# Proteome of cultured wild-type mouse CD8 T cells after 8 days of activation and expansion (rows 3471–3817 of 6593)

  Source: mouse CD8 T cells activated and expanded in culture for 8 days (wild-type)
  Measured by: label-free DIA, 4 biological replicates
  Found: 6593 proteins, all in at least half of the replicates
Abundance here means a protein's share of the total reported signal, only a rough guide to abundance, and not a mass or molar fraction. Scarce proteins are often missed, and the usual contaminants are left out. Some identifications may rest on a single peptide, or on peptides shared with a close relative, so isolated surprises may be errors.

Prmt3 (Protein arginine N-methyltransferase 3): 16 ppm; Galnt3 (Polypeptide N-acetylgalactosaminyltransferase 3): 16 ppm; Serinc3 (Serine incorporator 3): 16 ppm; Rilpl2 (RILP-like protein 2): 16 ppm; Zrsr2 (U2 small nuclear ribonucleoprotein auxiliary factor 35 kDa subunit-related protein 2): 16 ppm; Rab32 (Ras-related protein Rab-32): 16 ppm; Clybl (Citramalyl-CoA lyase, mitochondrial): 16 ppm; Pfkm (ATP-dependent 6-phosphofructokinase, muscle type): 16 ppm; Kat7 (Histone acetyltransferase KAT7): 16 ppm; Nme3 (Nucleoside diphosphate kinase 3): 16 ppm; Abcb8 (Mitochondrial potassium channel ATP-binding subunit): 16 ppm; Sfswap (Splicing factor, suppressor of white-apricot homolog): 16 ppm; Vps33b (Vacuolar protein sorting-associated protein 33B): 16 ppm; C4b (Complement C4-B): 16 ppm; Sap30l (Histone deacetylase complex subunit SAP30L): 16 ppm; Hax1 (HCLS1-associated protein X-1): 16 ppm; Oard1 (ADP-ribose glycohydrolase OARD1): 16 ppm; Kgd4 (Alpha-ketoglutarate dehydrogenase component 4): 16 ppm; Atg7 (Ubiquitin-like modifier-activating enzyme ATG7): 16 ppm; Ube2e1 (Ubiquitin-conjugating enzyme E2 E1): 16 ppm; Htt (Huntingtin): 16 ppm; Recql5 (ATP-dependent DNA helicase Q5): 16 ppm; Taf10 (Transcription initiation factor TFIID subunit 10): 16 ppm; Hexim1 (Protein HEXIM1): 16 ppm; Riok3 (Serine/threonine-protein kinase RIO3): 16 ppm; Supt4h1a/Supt4h1b (Transcription elongation factor SPT4-A): 16 ppm; Dffa (DNA fragmentation factor subunit alpha): 16 ppm; Taf9 (Transcription initiation factor TFIID subunit 9): 16 ppm.
Golt1b (Vesicle transport protein GOT1B): 16 ppm; Golga7 (Golgin subfamily A member 7): 16 ppm; Xaf1 (XIAP-associated factor 1): 16 ppm; Cyth1 (Cytohesin-1): 16 ppm; Fhl2 (Four and a half LIM domains protein 2): 16 ppm; Utp23 (rRNA-processing protein UTP23 homolog): 16 ppm; Bud31 (Protein BUD31 homolog): 16 ppm; Patl1 (Protein PAT1 homolog 1): 16 ppm; Nhlrc3 (NHL repeat-containing protein 3): 16 ppm; Mapkapk5 (MAP kinase-activated protein kinase 5): 16 ppm; Yars2 (Tyrosine--tRNA ligase, mitochondrial): 16 ppm; Ssna1 (Microtubule nucleation factor SSNA1): 16 ppm; Arfgef2/Arfgef1 (Brefeldin A-inhibited guanine nucleotide-exchange protein 2): 16 ppm; Znf638 (Zinc finger protein 638): 16 ppm; Vps4a (Vacuolar protein sorting-associated protein 4A): 16 ppm; Sgf29 (SAGA-associated factor 29): 16 ppm; Elovl5 (Very long chain fatty acid elongase 5): 16 ppm; Zfx (Zinc finger X-chromosomal protein): 16 ppm; Casp2 (Caspase-2): 16 ppm; Fhl3 (Four and a half LIM domains protein 3): 16 ppm; Itch (E3 ubiquitin-protein ligase Itchy): 16 ppm; Mrpl40 (Large ribosomal subunit protein mL40): 16 ppm; Kti12 (Protein KTI12 homolog): 16 ppm; Fam133b (Protein FAM133B): 16 ppm; Rbm34 (RNA-binding protein 34): 16 ppm; Rgs3 (Regulator of G-protein signaling 3): 16 ppm; Dlgap5 (Disks large-associated protein 5): 16 ppm; Ccdc86 (Coiled-coil domain-containing protein 86): 16 ppm.
Stub1 (E3 ubiquitin-protein ligase CHIP): 16 ppm; Slc16a3 (Monocarboxylate transporter 4): 16 ppm; Ube2a (Ubiquitin-conjugating enzyme E2 A): 16 ppm; Ncaph2 (Condensin-2 complex subunit H2): 15 ppm; Q9CRC3 (UPF0235 protein C15orf40 homolog): 15 ppm; Mrps35 (Small ribosomal subunit protein mS35): 15 ppm; Limd1 (LIM domain-containing protein 1): 15 ppm; Ptcd2 (Pentatricopeptide repeat-containing protein 2, mitochondrial): 15 ppm; Ttc38 (Tetratricopeptide repeat protein 38): 15 ppm; Zwint (Outer kinetochore KNL1 complex subunit ZWINT): 15 ppm; Tp53bp1 (TP53-binding protein 1): 15 ppm; Dnaaf5 (Dynein axonemal assembly factor 5): 15 ppm; Vwa8 (von Willebrand factor A domain-containing protein 8): 15 ppm; Map4k2 (Mitogen-activated protein kinase kinase kinase kinase 2): 15 ppm; H2bc18 (Histone H2B type 2-B): 15 ppm; Entpd1 (Ectonucleoside triphosphate diphosphohydrolase 1): 15 ppm; Mecr (Enoyl-[acyl-carrier-protein] reductase, mitochondrial): 15 ppm; Anxa4 (Annexin A4): 15 ppm; Spc24 (Kinetochore protein Spc24): 15 ppm; Mrps33 (Small ribosomal subunit protein mS33): 15 ppm; Nop9 (Nucleolar protein 9): 15 ppm; Dapk2 (Death-associated protein kinase 2): 15 ppm; Odad1 (Outer dynein arm-docking complex subunit 1): 15 ppm, found in 3 of 4; Exoc5 (Exocyst complex component 5): 15 ppm; Rchy1 (RING finger and CHY zinc finger domain-containing protein 1): 15 ppm; Smg6 (Telomerase-binding protein EST1A): 15 ppm; Get4 (Golgi to ER traffic protein 4 homolog): 15 ppm; Suv39h1 (Histone-lysine N-methyltransferase SUV39H1): 15 ppm.
Cep97 (Centrosomal protein of 97 kDa): 15 ppm; Gramd2b (GRAM domain-containing protein 2B): 15 ppm; Katna1 (Katanin p60 ATPase-containing subunit A1): 15 ppm; Tsc22d4 (TSC22 domain family protein 4): 15 ppm; Elp6 (Elongator complex protein 6): 15 ppm; Ahsa2 (Activator of 90 kDa heat shock protein ATPase homolog 2): 15 ppm; Trappc2l (Trafficking protein particle complex subunit 2-like protein): 15 ppm; Ube2c (Ubiquitin-conjugating enzyme E2 C): 15 ppm; Thoc3 (THO complex subunit 3): 15 ppm; Stambpl1 (AMSH-like protease): 15 ppm; Wapl (Wings apart-like protein homolog): 15 ppm; Wtip (Wilms tumor protein 1-interacting protein): 15 ppm; Ndufa11 (NADH dehydrogenase [ubiquinone] 1 alpha subcomplex subunit 11): 15 ppm; Dnajc5 (DnaJ homolog subfamily C member 5): 15 ppm; Ubr7 (Putative E3 ubiquitin-protein ligase UBR7): 15 ppm; Unc45a (Protein unc-45 homolog A): 15 ppm; Mrpl54 (Large ribosomal subunit protein mL54): 15 ppm; Pclaf (PCNA-associated factor): 15 ppm; Tmx4 (Thioredoxin-related transmembrane protein 4): 15 ppm; Cdk13 (Cyclin-dependent kinase 13): 15 ppm; Med12 (Mediator of RNA polymerase II transcription subunit 12): 15 ppm; Ints4 (Integrator complex subunit 4): 15 ppm; Lyst (Lysosomal-trafficking regulator): 15 ppm; Rufy1/Rufy3 (RUN and FYVE domain-containing protein 1): 15 ppm; Trappc11 (Trafficking protein particle complex subunit 11): 15 ppm; Ergic3 (Endoplasmic reticulum-Golgi intermediate compartment protein 3): 15 ppm; Mrpl27 (Large ribosomal subunit protein bL27m): 15 ppm; Mrps28 (Small ribosomal subunit protein bS1m): 15 ppm.
Plbd2 (Putative phospholipase B-like 2): 15 ppm; Kyat3 (Kynurenine--oxoglutarate transaminase 3): 15 ppm; Mzt2 (Mitotic-spindle organizing protein 2): 15 ppm; Rpap1 (RNA polymerase II-associated protein 1): 15 ppm; Spc25 (Kinetochore protein Spc25): 15 ppm; Znf330 (Zinc finger protein 330): 15 ppm; S1pr4 (Sphingosine 1-phosphate receptor 4): 15 ppm; Helz2 (3'-5' exoribonuclease HELZ2): 15 ppm; Thg1l (Probable tRNA(His) guanylyltransferase): 15 ppm; Rbks (Ribokinase): 15 ppm; Selenof (Selenoprotein F): 15 ppm; Pdcl (Phosducin-like protein): 15 ppm; Llph (Protein LLP homolog): 15 ppm; Exosc3 (Exosome complex component RRP40): 15 ppm; Pgm2l1 (Glucose 1,6-bisphosphate synthase): 15 ppm; Chmp2b (Charged multivesicular body protein 2b): 15 ppm; Arb2a (Cotranscriptional regulator ARB2A): 15 ppm; Pex11b (Peroxisomal membrane protein 11B): 15 ppm; Rasa4 (Ras GTPase-activating protein 4): 15 ppm; Eif4g3 (Eukaryotic translation initiation factor 4 gamma 3): 15 ppm; Gcc2 (GRIP and coiled-coil domain-containing protein 2): 15 ppm; Tubgcp2 (Gamma-tubulin complex component 2): 15 ppm; Lipa (Lysosomal acid lipase/cholesteryl ester hydrolase): 15 ppm; Ndufs4 (NADH dehydrogenase [ubiquinone] iron-sulfur protein 4, mitochondrial): 15 ppm; Dcakd (Dephospho-CoA kinase domain-containing protein): 15 ppm; Vps39 (Vam6/Vps39-like protein): 15 ppm; Rab3gap1 (Rab3 GTPase-activating protein catalytic subunit): 15 ppm; Nsmce2 (E3 SUMO-protein ligase NSE2): 15 ppm.
Srp19 (Signal recognition particle 19 kDa protein): 15 ppm; Ublcp1 (Ubiquitin-like domain-containing CTD phosphatase 1): 15 ppm; Ecsit (Evolutionarily conserved signaling intermediate in Toll pathway, mitochondrial): 15 ppm; Morf4l2 (Mortality factor 4-like protein 2): 15 ppm; C3 (Complement C3): 15 ppm; Prkab1 (5'-AMP-activated protein kinase subunit beta-1): 15 ppm; Pfn3 (Profilin-3): 15 ppm; Nek9 (Serine/threonine-protein kinase Nek9): 15 ppm; Cux1 (Homeobox protein cut-like 1): 15 ppm; Swap70 (Switch-associated protein 70): 15 ppm; Vars2 (Valine--tRNA ligase, mitochondrial): 15 ppm; Ddx10 (Probable ATP-dependent RNA helicase DDX10): 15 ppm; Mmgt1 (ER membrane protein complex subunit 5): 15 ppm; Mycbp2 (E3 ubiquitin-protein ligase MYCBP2): 15 ppm; Ppil4 (Peptidyl-prolyl cis-trans isomerase-like 4): 15 ppm; Cpt1a (Carnitine O-palmitoyltransferase 1, liver isoform): 15 ppm; Irag2 (Inositol 1,4,5-triphosphate receptor associated 2): 15 ppm; Snip1 (Smad nuclear-interacting protein 1): 15 ppm; Pcif1 (mRNA (2'-O-methyladenosine-N(6)-)-methyltransferase): 15 ppm; Pnisr (Arginine/serine-rich protein PNISR): 15 ppm; Grap (GRB2-related adapter protein): 15 ppm; Stx12 (Syntaxin-12): 15 ppm; Ankrd13a (Ankyrin repeat domain-containing protein 13A): 15 ppm; Aven (Cell death regulator Aven): 15 ppm; Gpatch8 (G patch domain-containing protein 8): 15 ppm; Card11 (Caspase recruitment domain-containing protein 11): 14 ppm; Isca2 (Iron-sulfur cluster assembly 2 homolog, mitochondrial): 14 ppm; Actr10 (Actin-related protein 10): 14 ppm.
Akr1b8 (Aldose reductase-related protein 2): 14 ppm; Ephb2/Epha7 (Ephrin type-B receptor 2): 14 ppm; Ccdc9 (Coiled-coil domain-containing protein 9): 14 ppm; Exoc8 (Exocyst complex component 8): 14 ppm; Prpf18 (Pre-mRNA-splicing factor 18): 14 ppm; Ptpn22 (Tyrosine-protein phosphatase non-receptor type 22): 14 ppm; Tbl2 (Transducin beta-like protein 2): 14 ppm; Mier1 (Mesoderm induction early response protein 1): 14 ppm; Nln (Neurolysin, mitochondrial): 14 ppm; Setx (Probable helicase senataxin): 14 ppm; Rbx1 (E3 ubiquitin-protein ligase RBX1): 14 ppm; Rnf31 (E3 ubiquitin-protein ligase RNF31): 14 ppm; Tlk2/Tlk1 (Serine/threonine-protein kinase tousled-like 2): 14 ppm; Spout1 (28S rRNA (uridine-N(3))-methyltransferase): 14 ppm; Fbxo22 (F-box only protein 22): 14 ppm; Itpr1/Itpr3/Itpr2 (Inositol 1,4,5-trisphosphate-gated calcium channel ITPR1): 14 ppm; Cactin (Splicing factor Cactin): 14 ppm; Jaml (Junctional adhesion molecule-like): 14 ppm; Papss1 (Bifunctional 3'-phosphoadenosine 5'-phosphosulfate synthase 1): 14 ppm; Sdad1 (Protein SDA1 homolog): 14 ppm; Mrpl49 (Large ribosomal subunit protein mL49): 14 ppm; Itgb6 (Integrin beta-6): 14 ppm; Nkrf (NF-kappa-B-repressing factor): 14 ppm; Hid1 (Protein HID1): 14 ppm; Nle1 (Notchless protein homolog 1): 14 ppm; Nr2c1 (Nuclear receptor subfamily 2 group C member 1): 14 ppm; Rab3gap2 (Rab3 GTPase-activating protein non-catalytic subunit): 14 ppm; Taf6 (Transcription initiation factor TFIID subunit 6): 14 ppm.
Nhp2 (H/ACA ribonucleoprotein complex subunit 2): 14 ppm; Nin (Ninein): 14 ppm; Sntb2 (Beta-2-syntrophin): 14 ppm; Mrps10 (Small ribosomal subunit protein uS10m): 14 ppm; Poldip2 (Polymerase delta-interacting protein 2): 14 ppm; Trappc12 (Trafficking protein particle complex subunit 12): 14 ppm; Acad8 (Isobutyryl-CoA dehydrogenase, mitochondrial): 14 ppm; Icam2 (Intercellular adhesion molecule 2): 14 ppm; Eefsec (Selenocysteine-specific elongation factor): 14 ppm; Plscr3 (Phospholipid scramblase 3): 14 ppm; Nsmce1 (Non-structural maintenance of chromosomes element 1 homolog): 14 ppm; Pck2 (Phosphoenolpyruvate carboxykinase [GTP], mitochondrial): 14 ppm; Cmah (Cytidine monophosphate-N-acetylneuraminic acid hydroxylase): 14 ppm; Rpap3 (RNA polymerase II-associated protein 3): 14 ppm; Aldh7a1 (Alpha-aminoadipic semialdehyde dehydrogenase): 14 ppm; Mtmr1 (Phosphatidylinositol-3-phosphate phosphatase MTMR1): 14 ppm; Supt7l (STAGA complex 65 subunit gamma): 14 ppm; Lig3 (DNA ligase 3): 14 ppm; Ndrg1 (Protein NDRG1): 14 ppm; Trappc13 (Trafficking protein particle complex subunit 13): 14 ppm; Dennd4b (DENN domain-containing protein 4B): 14 ppm; Parp2 (Poly [ADP-ribose] polymerase 2): 14 ppm; Gtf2e1 (General transcription factor IIE subunit 1): 14 ppm; Tomm22 (Mitochondrial import receptor subunit TOM22 homolog): 14 ppm; Smpd1 (Sphingomyelin phosphodiesterase): 14 ppm; Dpp8 (Dipeptidyl peptidase 8): 14 ppm; Tle5 (TLE family member 5): 14 ppm; Tmem256 (Transmembrane protein 256): 14 ppm.
Ccnt1 (Cyclin-T1): 14 ppm; Ctu2 (Cytoplasmic tRNA 2-thiolation protein 2): 14 ppm; Tigar (Fructose-2,6-bisphosphatase TIGAR): 14 ppm; Numb (Protein numb homolog): 14 ppm; Rnpc3 (RNA-binding region-containing protein 3): 14 ppm; Pdxp (Chronophin): 14 ppm; Fcf1 (rRNA-processing protein FCF1 homolog): 14 ppm; Lemd3 (Inner nuclear membrane protein Man1): 14 ppm; Abhd12 (Lysophosphatidylserine lipase ABHD12): 14 ppm; Ubl7 (Ubiquitin-like protein 7): 14 ppm; Q8R3Y5 (Uncharacterized protein C19orf47 homolog): 14 ppm; Q8C5K5 (Uncharacterized protein CXorf38 homolog): 14 ppm; Wbp4 (WW domain-binding protein 4): 14 ppm; Lage3 (EKC/KEOPS complex subunit Lage3): 14 ppm; Cdkn2aip (CDKN2A-interacting protein): 14 ppm; rp9 (Retinitis pigmentosa 9 protein homolog): 14 ppm; Tmem115 (Transmembrane protein 115): 14 ppm; Acp6 (Lysophosphatidic acid phosphatase type 6): 14 ppm; Pmf1 (Polyamine-modulated factor 1): 14 ppm; Dynlt1 (Dynein light chain Tctex-type 1): 14 ppm; Cdkn2c (Cyclin-dependent kinase 4 inhibitor C): 14 ppm; Sugp1 (SURP and G-patch domain-containing protein 1): 14 ppm; Actr8 (Actin-related protein 8): 14 ppm; Arih2 (E3 ubiquitin-protein ligase ARIH2): 14 ppm; Glmn (Glomulin): 14 ppm; Eif4e3 (Eukaryotic translation initiation factor 4E type 3): 14 ppm; Eomes (Eomesodermin homolog): 14 ppm; Fig4 (Polyphosphoinositide phosphatase): 14 ppm.
Rabl6 (Rab-like protein 6): 14 ppm; Dvl2 (Segment polarity protein dishevelled homolog DVL-2): 14 ppm; Sidt2 (SID1 transmembrane family member 2): 14 ppm; Sumf2 (Inactive C-alpha-formylglycine-generating enzyme 2): 14 ppm; Bccip (BRCA2 and CDKN1A-interacting protein): 14 ppm; Coq9 (Ubiquinone biosynthesis protein COQ9, mitochondrial): 14 ppm; Ormdl2 (ORM1-like protein 2): 14 ppm; Brat1 (Integrator complex assembly factor BRAT1): 14 ppm; Gabarap (Gamma-aminobutyric acid receptor-associated protein): 14 ppm; Dph5 (Diphthine methyl ester synthase): 14 ppm; Q9CWU4 (UPF0690 protein C1orf52 homolog): 14 ppm; Ctla4 (Cytotoxic T-lymphocyte protein 4): 14 ppm; Cdc26 (Anaphase-promoting complex subunit CDC26): 14 ppm; Tbce (Tubulin-specific chaperone E): 14 ppm; Fah (Fumarylacetoacetase): 14 ppm; Mrps21 (Small ribosomal subunit protein bS21m): 14 ppm; Kctd5 (BTB/POZ domain-containing protein KCTD5): 14 ppm; Nudt3 (Diphosphoinositol polyphosphate phosphohydrolase 1): 14 ppm; Ppp2r5e (Serine/threonine-protein phosphatase 2A 56 kDa regulatory subunit epsilon isoform): 14 ppm; Trim33 (E3 ubiquitin-protein ligase TRIM33): 14 ppm; Akr7a2 (Aflatoxin B1 aldehyde reductase member 2): 14 ppm; Zfand6 (AN1-type zinc finger protein 6): 14 ppm; Gpr108 (Protein GPR108): 14 ppm; Fbxl15 (F-box/LRR-repeat protein 15): 14 ppm; Tfdp1 (Transcription factor Dp-1): 14 ppm; Pi4k2a (Phosphatidylinositol 4-kinase type 2-alpha): 14 ppm; Atp6v0c (V-type proton ATPase 16 kDa proteolipid subunit c): 14 ppm; Slc25a17 (Peroxisomal membrane protein PMP34): 14 ppm.
Gtf2h2 (General transcription factor IIH subunit 2): 14 ppm; Ddx50 (ATP-dependent RNA helicase DDX50): 14 ppm; Supv3l1 (ATP-dependent RNA helicase SUPV3L1, mitochondrial): 13 ppm; Uimc1 (BRCA1-A complex subunit RAP80): 13 ppm; Polr2h (DNA-directed RNA polymerases I, II, and III subunit RPABC3): 13 ppm; Pole (DNA polymerase epsilon catalytic subunit A): 13 ppm; Bbc3 (Bcl-2-binding component 3): 13 ppm; Retreg3 (Reticulophagy regulator 3): 13 ppm; Naa10 (N-alpha-acetyltransferase 10): 13 ppm; Fam76b (Protein FAM76B): 13 ppm; Cnpy4 (Protein canopy homolog 4): 13 ppm; Cdk12 (Cyclin-dependent kinase 12): 13 ppm; Phf2 (Lysine-specific demethylase PHF2): 13 ppm; Mau2 (MAU2 chromatid cohesion factor homolog): 13 ppm; Tfe3/Tfeb (Transcription factor E3): 13 ppm; Atl2 (Atlastin-2): 13 ppm; Fam114a2 (Protein FAM114A2): 13 ppm; Znf148 (Zinc finger protein 148): 13 ppm; Mpg (DNA-3-methyladenine glycosylase): 13 ppm; Znhit6 (Box C/D snoRNA protein 1): 13 ppm; Gfm2 (Ribosome-releasing factor 2, mitochondrial): 13 ppm; Cdkl5/Prkd2/Prkd3 (Cyclin-dependent kinase-like 5): 13 ppm; Tada3 (Transcriptional adapter 3): 13 ppm; Slc12a7 (Solute carrier family 12 member 7): 13 ppm; Ktn1 (Kinectin): 13 ppm; Champ1 (Chromosome alignment-maintaining phosphoprotein 1): 13 ppm; Ppm1f (Protein phosphatase 1F): 13 ppm; Tmco6 (Transmembrane and coiled-coil domain-containing protein 6): 13 ppm.
Nr3c1 (Glucocorticoid receptor): 13 ppm; Phrf1 (PHD and RING finger domain-containing protein 1): 13 ppm; Myo1c (Unconventional myosin-Ic): 13 ppm; Ccdc127 (Coiled-coil domain-containing protein 127): 13 ppm; Arhgef7 (Rho guanine nucleotide exchange factor 7): 13 ppm; Nsun5 (28S rRNA (cytosine-C(5))-methyltransferase): 13 ppm; Ube2b (Ubiquitin-conjugating enzyme E2 B): 13 ppm; Zwilch (Protein zwilch homolog): 13 ppm; Plxdc2 (Plexin domain-containing protein 2): 13 ppm; Diaph3 (Protein diaphanous homolog 3): 13 ppm; Bckdha (2-oxoisovalerate dehydrogenase subunit alpha, mitochondrial): 13 ppm; Pla2g15 (Lysosomal phospholipase A and acyltransferase): 13 ppm; Dok1 (Docking protein 1): 13 ppm; Nedd4 (E3 ubiquitin-protein ligase NEDD4): 13 ppm; Rbl1 (Retinoblastoma-like protein 1): 13 ppm; Tmed4 (Transmembrane emp24 domain-containing protein 4): 13 ppm; Plk1 (Serine/threonine-protein kinase PLK1): 13 ppm; Snapin (SNARE-associated protein Snapin): 13 ppm; Dennd10 (DENN domain-containing protein 10): 13 ppm; Dmac1 (Distal membrane-arm assembly complex protein 1): 13 ppm; Upf2 (Regulator of nonsense transcripts 2): 13 ppm; Ubqln4 (Ubiquilin-4): 13 ppm; Commd9 (COMM domain-containing protein 9): 13 ppm; Hook3 (Protein Hook homolog 3): 13 ppm; Med16 (Mediator of RNA polymerase II transcription subunit 16): 13 ppm; Tmem106b (Transmembrane protein 106B): 13 ppm; Exoc2 (Exocyst complex component 2): 13 ppm; Med24 (Mediator of RNA polymerase II transcription subunit 24): 13 ppm.
Tmem19 (Transmembrane protein 19): 13 ppm; Ppp1r11 (E3 ubiquitin-protein ligase PPP1R11): 13 ppm; Mrpl16 (Large ribosomal subunit protein uL16m): 13 ppm; Sigmar1 (Sigma non-opioid intracellular receptor 1): 13 ppm; Ss18 (Protein SSXT): 13 ppm; Calcoco1 (Calcium-binding and coiled-coil domain-containing protein 1): 13 ppm; Mef2d (Myocyte-specific enhancer factor 2D): 13 ppm; Emc10 (ER membrane protein complex subunit 10): 13 ppm; Washc3 (WASH complex subunit 3): 13 ppm; Cntrl (Centriolin): 13 ppm; Tmem87a (Transmembrane protein 87A): 13 ppm.